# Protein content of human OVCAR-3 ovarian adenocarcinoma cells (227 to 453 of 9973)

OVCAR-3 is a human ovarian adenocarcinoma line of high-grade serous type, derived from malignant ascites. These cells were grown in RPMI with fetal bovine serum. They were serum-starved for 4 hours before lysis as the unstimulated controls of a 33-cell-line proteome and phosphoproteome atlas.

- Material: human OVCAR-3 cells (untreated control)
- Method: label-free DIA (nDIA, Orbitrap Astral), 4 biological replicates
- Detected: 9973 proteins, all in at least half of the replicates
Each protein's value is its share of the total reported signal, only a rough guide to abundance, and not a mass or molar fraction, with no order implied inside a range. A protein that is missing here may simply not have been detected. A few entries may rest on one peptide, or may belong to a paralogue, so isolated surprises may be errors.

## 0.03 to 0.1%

| gene name | accession | protein name |
| --- | --- | --- |
| ABCF1 | Q8NE71 | ATP-binding cassette sub-family F member 1 |
| ABRACL | Q9P1F3 | Costars family protein ABRACL |
| ACAT2 | Q9BWD1 | Acetyl-CoA acetyltransferase, cytosolic |
| ACTR2 | P61160 | Actin-related protein 2 |
| ADH5 | P11766 | Alcohol dehydrogenase class-3 |
| AK2 | P54819 | Adenylate kinase 2, mitochondrial |
| ALDOC | P09972 | Fructose-bisphosphate aldolase C |
| ANP32A | P39687 | Acidic leucine-rich nuclear phosphoprotein 32 family member A |
| ANXA13 | P27216 | Annexin A13 |
| ANXA3 | P12429 | Annexin A3 |
| APEX1 | P27695 | DNA repair nuclease/redox regulator APEX1 |
| APMAP | Q9HDC9 | Adipocyte plasma membrane-associated protein |
| APRT | P07741 | Adenine phosphoribosyltransferase |
| ARHGDIA | P52565 | Rho GDP-dissociation inhibitor 1 |
| ARPC4 | P59998 | Actin-related protein 2/3 complex subunit 4 |
| ATIC | P31939 | Bifunctional purine biosynthesis protein ATIC |
| ATP1A1 | P05023 | Sodium/potassium-transporting ATPase subunit alpha-1 |
| ATP1A3 | P13637 | Sodium/potassium-transporting ATPase subunit alpha-3 |
| BANF1 | O75531 | Barrier-to-autointegration factor |
| CA2 | P00918 | Carbonic anhydrase 2 |
| CACYBP | Q9HB71 | Calcyclin-binding protein |
| CALM1/CALM2/CALM3 | P0DP23 | Calmodulin-1 |
| CAND1 | Q86VP6 | Cullin-associated NEDD8-dissociated protein 1 |
| CAP1 | Q01518 | Adenylyl cyclase-associated protein 1 |
| CAPN1 | P07384 | Calpain-1 catalytic subunit |
| CAPZB | P47756 | F-actin-capping protein subunit beta |
| CBX1 | P83916 | Chromobox protein homolog 1 |
| CCT3 | P49368 | T-complex protein 1 subunit gamma |
| CCT5 | P48643 | T-complex protein 1 subunit epsilon |
| CCT7 | Q99832 | T-complex protein 1 subunit eta |
| CD47 | Q08722 | Leukocyte surface antigen CD47 |
| CNN2 | Q99439 | Calponin-2 |
| COTL1 | Q14019 | Coactosin-like protein |
| COX4I1 | P13073 | Cytochrome c oxidase subunit 4 isoform 1, mitochondrial |
| COX5A | P20674 | Cytochrome c oxidase subunit 5A, mitochondrial |
| CTNNA1 | P35221 | Catenin alpha-1 |
| DARS1 | P14868 | Aspartate--tRNA ligase, cytoplasmic |
| DBI | P07108 | Acyl-CoA-binding protein |
| DBN1 | Q16643 | Drebrin |
| DDT | P30046 | D-dopachrome decarboxylase |
| DDX21 | Q9NR30 | Nucleolar RNA helicase 2 |
| DDX3Y | O15523 | ATP-dependent RNA helicase DDX3Y |
| DHX9 | Q08211 | ATP-dependent RNA helicase A |
| ECH1 | Q13011 | Delta(3,5)-Delta(2,4)-dienoyl-CoA isomerase, mitochondrial |
| EEF1E1 | O43324 | Eukaryotic translation elongation factor 1 epsilon-1 |
| EFTUD2 | Q15029 | 116 kDa U5 small nuclear ribonucleoprotein component |
| EIF3A | Q14152 | Eukaryotic translation initiation factor 3 subunit A |
| EIF3G | O75821 | Eukaryotic translation initiation factor 3 subunit G |
| EIF3K | Q9UBQ5 | Eukaryotic translation initiation factor 3 subunit K |
| EIF4B | P23588 | Eukaryotic translation initiation factor 4B |
| EIF4G1 | Q04637 | Eukaryotic translation initiation factor 4 gamma 1 |
| EIF4H | Q15056 | Eukaryotic translation initiation factor 4H |
| EIF5 | P55010 | Eukaryotic translation initiation factor 5 |
| EIF6 | P56537 | Eukaryotic translation initiation factor 6 |
| ELAVL4 | P26378 | ELAV-like protein 4 |
| EPHX1 | P07099 | Epoxide hydrolase 1 |
| ERH | P84090 | Enhancer of rudimentary homolog |
| ETNPPL | Q8TBG4 | Ethanolamine-phosphate phospho-lyase |
| EWSR1 | Q01844 | RNA-binding protein EWS |
| FBL | P22087 | rRNA 2'-O-methyltransferase fibrillarin |
| FDPS | P14324 | Farnesyl pyrophosphate synthase |
| FUBP1 | Q96AE4 | Far upstream element-binding protein 1 |
| G3BP1 | Q13283 | Ras GTPase-activating protein-binding protein 1 |
| G3BP2 | Q9UN86 | Ras GTPase-activating protein-binding protein 2 |
| GANAB | Q14697 | Neutral alpha-glucosidase AB |
| GART | P22102 | Trifunctional purine biosynthetic protein adenosine-3 |
| GDI2 | P50395 | Rab GDP dissociation inhibitor beta |
| GLO1 | Q04760 | Lactoylglutathione lyase |
| GLRX3 | O76003 | Glutaredoxin-3 |
| GMPS | P49915 | GMP synthase [glutamine-hydrolyzing] |
| GNAI1 | P63096 | Guanine nucleotide-binding protein G(i) subunit alpha-1 |
| GOT2 | P00505 | Aspartate aminotransferase, mitochondrial |
| GSTO1 | P78417 | Glutathione S-transferase omega-1 |
| HADHB | P55084 | Trifunctional enzyme subunit beta, mitochondrial |
| HDGF | P51858 | Hepatoma-derived growth factor |
| HLA-A | P04439 | HLA class I histocompatibility antigen, A alpha chain |
| HMGB1 | P09429 | High mobility group protein B1 |
| HMGB2 | P26583 | High mobility group protein B2 |
| HMGB3 | O15347 | High mobility group protein B3 |
| HMGN1 | P05114 | Non-histone chromosomal protein HMG-14 |
| HNRNPA0 | Q13151 | Heterogeneous nuclear ribonucleoprotein A0 |
| HNRNPF | P52597 | Heterogeneous nuclear ribonucleoprotein F |
| HNRNPH3 | P31942 | Heterogeneous nuclear ribonucleoprotein H3 |
| HPRT1 | P00492 | Hypoxanthine-guanine phosphoribosyltransferase |
| HSD17B10 | Q99714 | 3-hydroxyacyl-CoA dehydrogenase type-2 |
| HSPA4 | P34932 | Heat shock 70 kDa protein 4 |
| ILF3 | Q12906 | Interleukin enhancer-binding factor 3 |
| IMPDH2 | P12268 | Inosine-5'-monophosphate dehydrogenase 2 |
| IPO7 | O95373 | Importin-7 |
| JPT1 | Q9UK76 | Jupiter microtubule associated homolog 1 |
| KHDRBS1 | Q07666 | KH domain-containing, RNA-binding, signal transduction-associated protein 1 |
| KHSRP | Q92945 | Far upstream element-binding protein 2 |
| KPNB1 | Q14974 | Importin subunit beta-1 |
| KRT14 | P02533 | Keratin, type I cytoskeletal 14 |
| LAMP2 | P13473 | Lysosome-associated membrane glycoprotein 2 |
| LASP1 | Q14847 | LIM and SH3 domain protein 1 |
| LRPPRC | P42704 | Leucine-rich PPR motif-containing protein, mitochondrial |
| LRRC59 | Q96AG4 | Leucine-rich repeat-containing protein 59 |
| MACROH2A1 | O75367 | Core histone macro-H2A.1 |
| MAL2 | Q969L2 | Protein MAL2 |
| MAP4 | P27816 | Microtubule-associated protein 4 |
| MARCKS | P29966 | Myristoylated alanine-rich C-kinase substrate |
| MARS1 | P56192 | Methionine--tRNA ligase, cytoplasmic |
| MAT2A | P31153 | S-adenosylmethionine synthase isoform type-2 |
| MATR3 | P43243 | Matrin-3 |
| MRPL12 | P52815 | Large ribosomal subunit protein bL12m |
| MSN | P26038 | Moesin |
| MTHFD1 | P11586 | C-1-tetrahydrofolate synthase, cytoplasmic |
| MYH10 | P35580 | Myosin-10 |
| MYL12B/MYL12A | O14950 | Myosin regulatory light chain 12B |
| MYL9 | P24844 | Myosin regulatory light polypeptide 9 |
| NACA | E9PAV3 | Nascent polypeptide-associated complex subunit alpha, muscle-specific form |
| NASP | P49321 | Nuclear autoantigenic sperm protein |
| NEDD8 | Q15843 | Ubiquitin-like protein NEDD8 |
| OLA1 | Q9NTK5 | Obg-like ATPase 1 |
| OTUB1 | Q96FW1 | Ubiquitin thioesterase OTUB1 |
| PABPC4 | Q13310 | Polyadenylate-binding protein 4 |
| PAFAH1B2 | P68402 | Platelet-activating factor acetylhydrolase IB subunit alpha2 |
| PAICS | P22234 | Bifunctional phosphoribosylaminoimidazole carboxylase/phosphoribosylaminoimidazole succinocarboxamide synthetase |
| PCBP2 | Q15366 | Poly(rC)-binding protein 2 |
| PDIA4 | P13667 | Protein disulfide-isomerase A4 |
| PHB1 | P35232 | Prohibitin 1 |
| PHB2 | Q99623 | Prohibitin-2 |
| PLP2 | Q04941 | Proteolipid protein 2 |
| PNP | P00491 | Purine nucleoside phosphorylase |
| PPIAL4H | A0A075B767 | Peptidyl-prolyl cis-trans isomerase A-like 4H |
| PPP1CA | P62136 | Serine/threonine-protein phosphatase PP1-alpha catalytic subunit |
| PPP1CB | P62140 | Serine/threonine-protein phosphatase PP1-beta catalytic subunit |
| PRKCSH | P14314 | Glucosidase 2 subunit beta |
| PRKDC | P78527 | DNA-dependent protein kinase catalytic subunit |
| PRMT1 | Q99873 | Protein arginine N-methyltransferase 1 |
| PSMA2 | P25787 | Proteasome subunit alpha type-2 |
| PSMA3 | P25788 | Proteasome subunit alpha type-3 |
| PSMA4 | P25789 | Proteasome subunit alpha type-4 |
| PSMA5 | P28066 | Proteasome subunit alpha type-5 |
| PSMA6 | P60900 | Proteasome subunit alpha type-6 |
| PSMB1 | P20618 | Proteasome subunit beta type-1 |
| PSMB2 | P49721 | Proteasome subunit beta type-2 |
| PSMC1 | P62191 | 26S proteasome regulatory subunit 4 |
| PSMC3 | P17980 | 26S proteasome regulatory subunit 6A |
| PSMC4 | P43686 | 26S proteasome regulatory subunit 6B |
| PSMC5 | P62195 | 26S proteasome regulatory subunit 8 |
| PSMC6 | P62333 | 26S proteasome regulatory subunit 10B |
| PSMD2 | Q13200 | 26S proteasome non-ATPase regulatory subunit 2 |
| PSMD4 | P55036 | 26S proteasome non-ATPase regulatory subunit 4 |
| PSME2 | Q9UL46 | Proteasome activator complex subunit 2 |
| RAB11B | Q15907 | Ras-related protein Rab-11B |
| RAB5A | P20339 | Ras-related protein Rab-5A |
| RACK1 | P63244 | Small ribosomal subunit protein RACK1 |
| RAD23B | P54727 | UV excision repair protein RAD23 homolog B |
| RALY | Q9UKM9 | RNA-binding protein Raly |
| RBMX | P38159 | RNA-binding motif protein, X chromosome |
| REEP5 | Q00765 | Receptor expression-enhancing protein 5 |
| RHOA | P61586 | Transforming protein RhoA |
| RPL10 | P27635 | Large ribosomal subunit protein uL16 |
| RPL10A | P62906 | Large ribosomal subunit protein uL1 |
| RPL11 | P62913 | Large ribosomal subunit protein uL5 |
| RPL15 | P61313 | Large ribosomal subunit protein eL15 |
| RPL21 | P46778 | Large ribosomal subunit protein eL21 |
| RPL22 | P35268 | Large ribosomal subunit protein eL22 |
| RPL23 | P62829 | Large ribosomal subunit protein uL14 |
| RPL24 | P83731 | Large ribosomal subunit protein eL24 |
| RPL28 | P46779 | Large ribosomal subunit protein eL28 |
| RPL3 | P39023 | Large ribosomal subunit protein uL3 |
| RPL32 | P62910 | Large ribosomal subunit protein eL32 |
| RPLP1 | P05386 | Large ribosomal subunit protein P1 |
| RPN1 | P04843 | Dolichyl-diphosphooligosaccharide--protein glycosyltransferase subunit 1 |
| RPS10 | P46783 | Small ribosomal subunit protein eS10 |
| RPS10P5 | Q9NQ39 | Putative ribosomal protein eS10-like |
| RPS12 | P25398 | Small ribosomal subunit protein eS12 |
| RPS15 | P62841 | Small ribosomal subunit protein uS19 |
| RPS17 | P08708 | Small ribosomal subunit protein eS17 |
| RPS20 | P60866 | Small ribosomal subunit protein uS10 |
| RPS21 | P63220 | Small ribosomal subunit protein eS21 |
| RPS26 | P62854 | Small ribosomal subunit protein eS26 |
| RPS27 | P42677 | Small ribosomal subunit protein eS27 |
| RPS28 | P62857 | Small ribosomal subunit protein eS28 |
| RPS3A | P61247 | Small ribosomal subunit protein eS1 |
| RPS5 | P46782 | Small ribosomal subunit protein uS7 |
| RPS6 | P62753 | Small ribosomal subunit protein eS6 |
| RUVBL1 | Q9Y265 | RuvB-like 1 |
| RUVBL2 | Q9Y230 | RuvB-like 2 |
| S100A13 | Q99584 | Protein S100-A13 |
| SAR1A | Q9NR31 | Small COPII coat GTPase SAR1A |
| SERBP1 | Q8NC51 | SERPINE1 mRNA-binding protein 1 |
| SERPINH1 | P50454 | Serpin H1 |
| SETSIP | P0DME0 | Protein SETSIP |
| SFPQ | P23246 | Splicing factor, proline- and glutamine-rich |
| SHMT2 | P34897 | Serine hydroxymethyltransferase, mitochondrial |
| SLC25A3 | Q00325 | Solute carrier family 25 member 3 |
| SLC3A2 | P08195 | Amino acid transporter heavy chain SLC3A2 |
| SND1 | Q7KZF4 | Staphylococcal nuclease domain-containing protein 1 |
| SNRPN | P63162 | Small nuclear ribonucleoprotein-associated protein N |
| SRI | P30626 | Sorcin |
| SRSF1 | Q07955 | Serine/arginine-rich splicing factor 1 |
| SRSF2 | Q01130 | Serine/arginine-rich splicing factor 2 |
| SRSF3 | P84103 | Serine/arginine-rich splicing factor 3 |
| SRSF7 | Q16629 | Serine/arginine-rich splicing factor 7 |
| SSB | P05455 | Lupus La protein |
| SSBP1 | Q04837 | Single-stranded DNA-binding protein, mitochondrial |
| ST13 | P50502 | Hsc70-interacting protein |
| SUMO1 | P63165 | Small ubiquitin-related modifier 1 |
| SUMO2 | P61956 | Small ubiquitin-related modifier 2 |
| TARS3 | A2RTX5 | Threonine--tRNA ligase 2, cytoplasmic |
| TCP1 | P17987 | T-complex protein 1 subunit alpha |
| TFRC | P02786 | Transferrin receptor protein 1 |
| TLN1 | Q9Y490 | Talin-1 |
| TMPO | P42166 | Lamina-associated polypeptide 2, isoform alpha |
| TMSB10 | P63313 | Thymosin beta-10 |
| TMSB4X | P62328 | Thymosin beta-4 |
| TOP1MT | Q969P6 | DNA topoisomerase I, mitochondrial |
| TPD52L2 | O43399 | Tumor protein D54 |
| TPM1 | P09493 | Tropomyosin alpha-1 chain |
| TRIM28 | Q13263 | Transcription intermediary factor 1-beta |
| TUFM | P49411 | Elongation factor Tu, mitochondrial |
| TXNDC5 | Q8NBS9 | Thioredoxin domain-containing protein 5 |
| TXNL1 | O43396 | Thioredoxin-like protein 1 |
| U2AF2 | P26368 | Splicing factor U2AF 65 kDa subunit |
| UBA1 | P22314 | Ubiquitin-like modifier-activating enzyme 1 |
| UBE2L3 | P68036 | Ubiquitin-conjugating enzyme E2 L3 |
| UBE2N | P61088 | Ubiquitin-conjugating enzyme E2 N |
| UGDH | O60701 | UDP-glucose 6-dehydrogenase |
| VAPA | Q9P0L0 | Vesicle-associated membrane protein-associated protein A |
| VIM | P08670 | Vimentin |
| WDR1 | O75083 | WD repeat-containing protein 1 |
| XRCC6 | P12956 | X-ray repair cross-complementing protein 6 |
| YWHAG | P61981 | 14-3-3 protein gamma |